Rnf168 (E3 ubiquitin-protein ligase RNF168) in Mus musculus

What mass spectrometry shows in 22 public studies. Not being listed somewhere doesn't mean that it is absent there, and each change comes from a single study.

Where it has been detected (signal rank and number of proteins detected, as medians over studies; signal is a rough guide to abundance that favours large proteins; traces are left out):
urine — #740 of 2000 (1 study)
pelvis — #2200 of 6100 (1 study)
femur — #2300 of 6200 (1 study)
forearm bone — #2500 of 6400 (1 study)
embryonic fibroblasts — #4400 of 7700 (1 study)
Th2 cells — #4800 of 7100 (1 study)
blood progenitor cells — #5700 of 8300 (1 study)
glomeruli — #6300 of 9700 (1 study)

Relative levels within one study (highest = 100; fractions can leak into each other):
fractions of neural stem cells: nucleus 100, whole 43, cytosol 26

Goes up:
activated vs naive, in primary B cells from mouse lymph nodes: 17-fold (n=3)
LPS and IL-4 (24 h) vs naive, in CD19+ B cells sorted from lymph nodes of adult C57BL/6 mice: 5-fold (n=3)
anti-CD40 + IL-4 (40 h) vs naive, in B cells purified from lymph nodes of adult C57BL/6 mice: 13-fold (n=3)
anti-IgM (40 h) vs naive, in B cells purified from lymph nodes of adult C57BL/6 mice: 12-fold (n=3)
anti-IgM + anti-CD40 (40 h) vs naive, in B cells purified from lymph nodes of adult C57BL/6 mice: 9.1-fold (n=3)
anti-IgM + anti-CD40 + IL-4 (40 h) vs naive, in B cells purified from lymph nodes of adult C57BL/6 mice: 8.2-fold (n=3)
anti-IgM + IL-4 (40 h) vs naive, in B cells purified from lymph nodes of adult C57BL/6 mice: 13-fold (n=3)
CD3/CD28 activation for 48 h vs non-stimulated, empty vector, in primary CD4+ T cells from mice transduced with an empty vector: 1.6-fold (n=4)
late G1 (high phospho-Rb) vs G0/early G1 (low phospho-Rb), in activated OT-1 CD8 T cells expanded in culture from mouse lymph nodes, fixed and sorted by cell cycle phase: 2.4-fold (n=3)
24 h of epiblast-like cell induction vs untreated, in mouse embryonic stem cells (E14TG2a) differentiated towards epiblast-like cells: 4.5-fold (n=4)
early pachytene vs zygotene spermatocytes, in sorted male germ cells from mouse testis: 3.6-fold (n=3)
early diplotene vs late pachytene spermatocytes, in sorted male germ cells from mouse testis: 8.7-fold (n=3)

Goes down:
Myc knockout vs control, in splenic follicular B cells from mice, sorted and activated in culture with anti-IgM and IL-4 for 24 h: 1.8-fold (n=3)
TLR9 ligand added vs none, in wild-type B cells stimulated with anti-IgM and anti-CD40, in splenic CD23+ B cells from mice, purified and stimulated in vitro: 2.3-fold (n=4)
TLR9 ligand added vs none, in Rock1 knockout B cells stimulated with anti-IgM and anti-CD40, in splenic CD23+ B cells from mice, purified and stimulated in vitro: 2-fold (n=4)
midostaurin (100 nM, 24 h) vs untreated, in subcellular fractions of mouse Ba/F3 cells expressing FLT3-ITD in the juxtamembrane domain: 2.1-fold (n=3)
200 nM halofuginone (5 h) vs untreated, in eIF2α A/A cells, in mouse embryonic fibroblasts with non-phosphorylatable eIF2α (S51A, A/A): 1.4-fold (n=2)
Elp3 knockout vs control, both with 50 nM rapamycin, in mouse EPP2 pancreatic cancer cells with doxycycline-induced Cas9: 2.8-fold (n=5)
50 nM rapamycin (40 h) vs DMSO in Elp3 knockout cells, in mouse EPP2 pancreatic cancer cells with doxycycline-induced Cas9: 2.6-fold (n=5)
osmotic stress (sucrose 450 mosm/L, 24 h) vs control medium, both Bpgm knockdown, in mouse embryonic fibroblast (MEF) cells: quantified only in siBPGM control (n=5)
LPS vs untreated, in ROSA control knockout cells, in RAW264.7-Dox-Cas9 mouse macrophage cells with Cas9 induced by doxycycline: 2.8-fold (n=3)
round spermatids vs late diplotene spermatocytes, in sorted male germ cells from mouse testis: 2.6-fold (n=3)
zygotene vs leptotene spermatocytes, in sorted male germ cells from mouse testis: 2.7-fold (n=3)

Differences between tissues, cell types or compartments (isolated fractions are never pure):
nucleus vs whole cell input, in mouse neural stem cells: 2.3-fold higher (n=4)
nucleus vs cytosol, in mouse neural stem cells: 3.7-fold higher (n=4)

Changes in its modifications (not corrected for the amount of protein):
S111 phosphorylation (Q80XJ2): HBSS starvation (1 h) vs fed DMEM, in ULK1-re-expressing cells, in ULK1/ULK2 double knockout mouse embryonic fibroblasts: 2.6-fold lower (n=5)
S111 phosphorylation (Q80XJ2): Fgfr2 lacking exon 18 fused to Bicc1 vs full-length Fgfr2 fused to Bicc1, in mouse NMuMG mammary epithelial cells stably expressing the indicated construct: 1.6-fold lower (n=3)
S134 phosphorylation (Q80XJ2): high KCl (56 mM, 5 min) vs low KCl (5.6 mM, 5 min), in cultured hippocampal neurons from mouse embryos (DIV21): 1.8-fold higher (n=4)
S197 phosphorylation (Q80XJ2): HBSS starvation (1 h) vs fed DMEM, in ULK1-re-expressing cells, in ULK1/ULK2 double knockout mouse embryonic fibroblasts: 2.1-fold lower (n=5)
S469 phosphorylation (Q80XJ2): ruxolitinib and EPO vs EPO alone, wild-type JAK2, in mouse Ba/F3 pro-B cells expressing JAK2: 1.8-fold lower (n=4)
S479 phosphorylation (Q80XJ2): JAK2 V617F vs wild-type JAK2, both untreated, in mouse Ba/F3 pro-B cells expressing JAK2: 2.8-fold lower (n=4)
S479 phosphorylation (Q80XJ2): EPO vs untreated, wild-type JAK2, in mouse Ba/F3 pro-B cells expressing JAK2: 3.1-fold lower (n=4)
S506 and/or S508 phosphorylation (Q80XJ2): dexamethasone vs untreated, both insulin-stimulated, in mouse 3T3-L1 adipocytes differentiated in culture: 3-fold lower (n=4)
S506 and/or S508 phosphorylation (Q80XJ2): dexamethasone vs untreated, both unstimulated, in mouse 3T3-L1 adipocytes differentiated in culture: 3.7-fold lower (n=4)